ANPEP – Aminopeptidase in Cavia porcellus

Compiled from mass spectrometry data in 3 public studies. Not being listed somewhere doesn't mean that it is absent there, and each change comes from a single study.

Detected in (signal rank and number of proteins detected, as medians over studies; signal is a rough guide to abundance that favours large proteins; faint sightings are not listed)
- sclera	rank 74 of 6100 (1 study)
- choroid	rank 93 of 6700 (1 study)
- cochlea	rank 160 of 1300 (1 study)

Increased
- aortic constriction plus isoproterenol heart failure vs sham control — left ventricle free wall of guinea pig hearts — 1.3-fold (n=4)